## Mus musculus Traf3ip2 E3 ubiquitin ligase TRAF3IP2

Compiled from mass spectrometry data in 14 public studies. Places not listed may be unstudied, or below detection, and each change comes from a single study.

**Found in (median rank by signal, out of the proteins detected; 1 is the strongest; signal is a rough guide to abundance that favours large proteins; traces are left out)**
E0771 cells	no. 3800 of 6000 (1 study)
B cells	no. 4100 of 6000 (1 study)
glomerulus	no. 4200 of 6300 (1 study)
NIH-3T3 cells	no. 4300 of 6800 (1 study)
hepatoma cells	no. 4900 of 8600 (1 study)
CD8+ T cells	no. 4700 of 7300 (2 studies, 4600 to 4800)

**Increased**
DSS colitis day 80 vs healthy [decellularized extracellular matrix of colon from mice]: 3.4x (n=5)

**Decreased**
activated vs naive [primary B cells from mouse lymph nodes]: 4.9x (n=3)
TLR9 ligand added vs none, in wild-type B cells stimulated with anti-IgM and anti-CD40 [splenic CD23+ B cells from mice, purified and stimulated in vitro]: 1.7x (n=4)
TLR9 ligand added vs none, in Rock1 knockout B cells stimulated with anti-IgM and anti-CD40 [splenic CD23+ B cells from mice, purified and stimulated in vitro]: 1.6x (n=4)
anti-IgM (40 h) vs naive [B cells purified from lymph nodes of adult C57BL/6 mice]: 2.2x (n=3)
anti-IgM + anti-CD40 (40 h) vs naive [B cells purified from lymph nodes of adult C57BL/6 mice]: 2.1x (n=3)
anti-IgM + anti-CD40 + IL-4 (40 h) vs naive [B cells purified from lymph nodes of adult C57BL/6 mice]: 2.6x (n=3)
CYLD-deficient vs wild-type, day 3 of reprogramming [mouse embryonic fibroblasts and early iPSC colonies during reprogramming with Yamanaka factors]: 1.9x (n=3)
CYLD-deficient vs wild-type, day 4 of reprogramming [mouse embryonic fibroblasts and early iPSC colonies during reprogramming with Yamanaka factors]: 1.8x (n=3)
4 weeks vs 1 week of age [kidney of C57BL/6J mice]: 1.9x (n=10)
Ndufs4 knockout vs non-targeting control [allograft tumors of mouse melanoma cells grown in C57BL/6 mice]: 1.5x (n=4)

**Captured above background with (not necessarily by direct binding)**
IL-17 stimulation (15 min) vs post-lysis control [IL-17 receptor complex pull-downs from mouse ST2 cells]: quantified only in IL-17 stimulated (n=5)
IL-17 stimulation (15 min) vs post-lysis control, TBK1/IKKε double knockout cells [IL-17 receptor complex pull-downs from mouse ST2 cells]: quantified only in DKO stimulated (n=2)
SF-IL-17A stimulation of cells (15 min) vs SF-IL-17A added after lysis [SF-IL-17A tandem affinity pull-downs from mouse ST2 stromal cells]: quantified only in IL-17A stimulated (n=13)